**ncapd2 – Condensin complex subunit 1, Danio rerio**

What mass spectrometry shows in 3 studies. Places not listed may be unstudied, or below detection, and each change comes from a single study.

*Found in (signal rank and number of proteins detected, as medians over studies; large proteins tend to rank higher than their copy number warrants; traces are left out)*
  sperm — no. 1400 of 4700 (1 study)
  PAC2 cells — no. 1800 of 6400 (1 study)
  larval trunk — no. 3000 of 6800 (1 study)

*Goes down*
  day 14 (stationary phase) vs day 8 (exponential phase) — zebrafish PAC2 embryonic cell line cultured cells — 2.2-fold (n=4)
  day 28 (late stationary phase) vs day 4 (early exponential phase) — zebrafish PAC2 embryonic cell line cultured cells — 5.3-fold (n=3)
  day 18 (early stationary phase) vs day 7 (mid-exponential phase) — zebrafish PAC2 embryonic cell line cultured cells — 4.3-fold (n=3)